**Polar metabolites in human jejunal lumen contents over an 8-hour sampling period (HILIC, positive mode)**

Fluid was drawn from the lumen of the jejunum, the middle part of the small intestine, of one human volunteer about every 30 minutes for 8 hours while meals and acetaminophen intake were recorded. The supernatant was extracted and polar metabolites were measured by hydrophilic-interaction liquid chromatography with tandem mass spectrometry. This page pools all time points, so it describes the average make-up of this one subject's jejunal contents, which mix bile, pancreatic and intestinal secretions with partly digested food.

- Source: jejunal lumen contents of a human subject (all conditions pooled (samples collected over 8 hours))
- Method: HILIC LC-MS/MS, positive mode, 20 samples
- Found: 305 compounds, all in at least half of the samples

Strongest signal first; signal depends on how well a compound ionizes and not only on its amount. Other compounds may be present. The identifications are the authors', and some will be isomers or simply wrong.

rank	compound	detected in
1	Glycocholic acid	20/20
2	Creatinine	20/20
3	Arginine	20/20
4	Trigonelline	20/20
5	Lysine	20/20
6	Glycerophosphocholine	20/20
7	Creatine	20/20
8	Phenylalanine	20/20
9	Betaine or Valine	20/20
10	Glutamine	20/20
11	Tryptophan	20/20
12	Isoleucine	20/20
13	Histidine	20/20
14	Caffeine	20/20
15	CAR 2:0	20/20
16	His-Val	19/20
17	Gln-Ala	20/20
18	His-Leu	20/20
19	Acetaminophen	20/20
20	Gln-Gln	20/20
21	Tryptophyl-Leucine	20/20
22	Carnitine	20/20
23	Glutamic acid	20/20
24	3-Cysteinylacetaminophen	15/20
25	Alanine	20/20
26	Histidyl-Alanine	20/20
27	Imidazole	20/20
28	Lys-Leu	20/20
29	Arginyl-alanine	20/20
30	Nicotinamide	20/20
31	TMAO	20/20
32	Stercobilin	18/20
33	Asparaginyl-Valine	20/20
34	Ile-Pro	19/20
35	Methionine sulfoxide	20/20
36	Citrulline	20/20
37	Gln-Ser	20/20
38	Pro-Pro	20/20
39	Carnosine	20/20
40	Leu-Phe	20/20
41	Ethanolamine	20/20
42	Proline	20/20
43	Ser-Pro-Lys	19/20
44	His-Tyr	20/20
45	2'-O-Methylguanosine	20/20
46	Asparaginyl-Alanine	19/20
47	Heptadecasphing-4-enine	20/20
48	Ile-Arg	19/20
49	Arginyl-proline	20/20
50	Methionine	19/20
51	Serine	20/20
52	Arg-Leu	20/20
53	Lys-Val	20/20
54	Lys-Thr	19/20
55	Trp-Arg	20/20
56	Val-Gln	19/20
57	Gln-Val	19/20
58	Thr-Arg	19/20
59	Asp-Val	20/20
60	Putrescine	20/20
61	Glu-Val	19/20
62	Ser-Val	19/20
63	N8-Acetylspermidine	20/20
64	Val-Phe	20/20
65	Leu-Arg	20/20
66	Tyrosine	20/20
67	Leu-Pro	20/20
68	Phenylethanolamine	20/20
69	Alanyl-lysine	20/20
70	Arg-Val	20/20
71	Glutamyl-Alanine	20/20
72	Glutaminyl-Glutamic acid	20/20
73	Lys-Ala	20/20
74	Ser-Arg	20/20
75	4-Aminophenol	20/20
76	Cytosine	20/20
77	Lys-Pro	20/20
78	Pantothenic acid	20/20
79	Ser-Gln	20/20
80	Lys-Asn	19/20
81	N2,N2-Dimethylguanosine	19/20
82	Gly-Val	20/20
83	Tyr-Arg	20/20
84	Asn-Gln	19/20
85	Gln-Pro	18/20
86	Aspartyl-Leucine	20/20
87	Dimethylarginine	20/20
88	Lys-Ile	19/20
89	Pyroglutamic acid	20/20
90	Phe-Pro	20/20
91	3-Aminophenol	20/20
92	His-Gln	18/20
93	Gln-Thr	19/20
94	Lys-Phe	20/20
95	Thr-Gln	18/20
96	Urocanic acid	20/20
97	Pro-Arg	19/20
98	1-Methyladenosine	20/20
99	Ser-Thr	19/20
100	Ala-Gln	19/20
101	Cytidine	20/20
102	Lys-Tyr	19/20
103	Asn-Thr	20/20
104	His-Ser	19/20
105	Ile-His	19/20
106	LPE 16:0	18/20
107	Ser-Lys	19/20
108	Guanine	20/20
109	Arginyl-glycine	20/20
110	Val-Glu	20/20
111	CAR 4:0	20/20
112	Ala-Thr	19/20
113	Leu-Gln	20/20
114	Ala-Asn	19/20
115	Val-Arg	19/20
116	CAR 18:1	18/20
117	Gly-Lys	19/20
118	Histamine	20/20
119	Val-Lys	19/20
120	Asn-Ser	19/20
121	Thr-Ala	19/20
122	Glycine	20/20
123	Met-Trp	18/20
124	Ile-Trp	20/20
125	Leu-Glu	20/20
126	Arg-Trp	19/20
127	Lys-Gln	19/20
128	Ser-Ser	19/20
129	Ile-Asn	18/20
130	Ala-Pro	18/20
131	Gln-Tyr	19/20
132	Val-His	18/20
133	Thr-Thr	20/20
134	Glu-Thr	19/20
135	Phe-Ala	19/20
136	Arg-Phe	20/20
137	Glu-Ile	20/20
138	Arg-Asn	19/20
139	Alanyl-isoleucine	20/20
140	Lithocholylglycine	17/20
141	CAR 3:0	20/20
142	Gly-His	19/20
143	Pro-Lys	20/20
144	Asp-Phe	19/20
145	Cystine	20/20
146	N-Acetylgalactosaminitol	20/20
147	Tetrasaccharide	15/20
148	Gly-Asn	18/20
149	Asn-Pro-Lys	17/20
150	Asn-Pro	18/20
151	Gly-Arg	19/20
152	Gly-Pro-Lys	18/20
153	1-Methylnicotinamide	20/20
154	Lys-Glu	20/20
155	Asp-Arg	19/20
156	N-Carboxyethyl-gamma-aminobutyric acid	16/20
157	Glu-Ser	19/20
158	Indole-3-carboxylic acid	14/20
159	Gly-Pro-Arg	19/20
160	Pyroglutamyl-Met	16/20
161	1,7-Dimethyluric acid	18/20
162	Leu-Lys	19/20
163	Ser-His	18/20
164	N-Methylproline	20/20
165	Ser-Glu	19/20
166	pyroGlu-Pro	18/20
167	5'-Methylthioadenosine	19/20
168	Gln-His	18/20
169	Inosine	20/20
170	Acetylcholine	20/20
171	4-Acetamidobutyric acid	20/20
172	Glu-Leu	20/20
173	His-Asn	19/20
174	Cyclohexylamine	20/20
175	Asparaginyl-arginine	19/20
176	Tyr-Asn	18/20
177	Glu-Val-Lys	20/20
178	Ile-Pro-Arg	20/20
179	Phenylacetylglutamine	18/20
180	Gly-Thr	19/20
181	Lys-Met	17/20
182	Guanosine	18/20
183	His-Glu	19/20
184	His-Phe	18/20
185	Phe-Gln	18/20
186	Cadaverine	20/20
187	Arginyl-glutamine	18/20
188	Phe-Trp	20/20
189	His-Thr	19/20
190	Pro-Asn	18/20
191	Nicotinic acid	20/20
192	Ala-Trp	18/20
193	Glu-Phe	19/20
194	Asparaginyl-Glycine	20/20
195	Asp-Lys	20/20
196	Androsterone glucuronide	18/20
197	Lys-Trp	18/20
198	Ornithine	20/20
199	Ser-Asn	19/20
200	Phe-Arg	20/20
201	Leucyl-Valine	20/20
202	Thr-His	19/20
203	9-Oxo-10E,12Z-octadecadienoic acid	20/20
204	Asn-Asn	19/20
205	His-Trp	17/20
206	Isovalerylcarnitine	20/20
207	Met-Gly	16/20
208	4-Hydroxynonenal	20/20
209	Asp-Ser	18/20
210	Isoleucyl-Tyrosine	19/20
211	Glu-Pro	18/20
212	Ala-Pro-Lys	19/20
213	CAR 8:0	20/20
214	Thr-Tyr	19/20
215	Ile-Pro-Ile	20/20
216	Gly-Ile-Lys	19/20
217	gamma-Glutamylleucine	20/20
218	Phe-Lys	20/20
219	Tyr-Gln	18/20
220	N-Acetyltryptophan	14/20
221	7-Methylguanosine	18/20
222	Arg-Met	16/20
223	3'-O-Methylcytidine	17/20
224	Thr-Phe	20/20
225	Ser-Ile-Lys	17/20
226	5-Methylcytosine	16/20
227	N-Acetyllactosamine	20/20
228	N-Acetylneuraminic acid	19/20
229	Valyl-Methionine	18/20
230	Galactinol	17/20
231	3-Methylcytidine	17/20
232	Trp-Pro	17/20
233	Androstanediol	17/20
234	Leucyl-Tyrosine	18/20
235	N-Methylisoleucine	19/20
236	Gln-Arg	16/20
237	S-Succinylcysteine	16/20
238	Leu-Leu-Arg	17/20
239	Glu-Ile-Lys	18/20
240	N-Methylglutamic acid	20/20
241	Pyroglutamyl-Trp	17/20
242	Pro-Ile-Lys	18/20
243	Asp-Glu	19/20
244	Agmatine	18/20
245	Phe-His	17/20
246	CAR 6:0	20/20
247	Ser-Asp	17/20
248	2-alpha-Mannobiose	19/20
249	LPC O-16:1	17/20
250	Thymine	15/20
251	Cyclo(Leu-Pro)	20/20
252	GABA	20/20
253	MG 18:1	13/20
254	Tyr-Pro	16/20
255	Gly-Leu-Lys	15/20
256	Glycyl-Phenylalanine	18/20
257	Thr-Gly-Thr	17/20
258	Met-Phe	18/20
259	Ala-Ile-Lys	17/20
260	Sarcosine	20/20
261	Ala-Leu-Lys	18/20
262	Gln-Leu-Arg	18/20
263	Gly-Leu-Arg	16/20
264	N6-Acetyllysine	19/20
265	3-Cysteinylacetaminophen glucuronide	11/20
266	Met-Arg	16/20
267	Thr-Ile-Lys	17/20
268	Galactosamine 1-phosphate	18/20
269	Lacto-N-triaose	12/20
270	CAR 4:0;OH	19/20
271	N-Methyltyrosine	11/20
272	His-Pro-Lys	15/20
273	5-Methylcytidine	14/20
274	Ser-Leu-Arg	16/20
275	Asp-His	16/20
276	Adenosine	17/20
277	Ethyl salicylate	10/20
278	Pro-Pro-Lys	15/20
279	Dexpanthenol	20/20
280	Phenylacetylglycine	14/20
281	Trp-Gly	15/20
282	Ile-Ala-Lys	14/20
283	cis-4-Hydroxycyclohexanecarboxylic acid	19/20
284	N-Methylanthranilic acid	17/20
285	Coniferyl aldehyde	18/20
286	3-Amino-3-(4-hydroxyphenyl)propanoic acid	15/20
287	4,6-Diamino-5-formamidopyrimidine	13/20
288	N-Acetylhistamine	10/20
289	1,4-Cyclohexanedicarboxylic acid	19/20
290	Dihydrouracil	20/20
291	Galacto-N-biose or Lacto-N-biose	13/20
292	Ile-Asn-Lys	13/20
293	S-Adenosylhomocysteine	10/20
294	Tyr-Tyr	16/20
295	His-Lys	15/20
296	N-Methylleucine	13/20
297	Syringaldehyde	10/20
298	2-Amino-3-methoxybenzoic acid	13/20
299	N2-Methylguanosine	11/20
300	Histidinol	12/20
301	Leu-Leu-Lys	10/20
302	Phenylacetaldehyde	14/20
303	4-Methylumbelliferone	13/20
304	Corticosterone	11/20
305	4-Guanidinobutyric acid	10/20

Glycocholic acid, a glycine-conjugated primary bile acid delivered with bile, leads the list, followed by creatinine, arginine and other free amino acids. Caffeine and trigonelline, likely from the diet, appear alongside acetaminophen and its cysteine conjugate, the latter consistent with recorded acetaminophen intake. The many dipeptides reflect ongoing protein digestion, but isomeric pairs such as Ile-Pro and Leu-Pro cannot be reliably told apart by mass alone.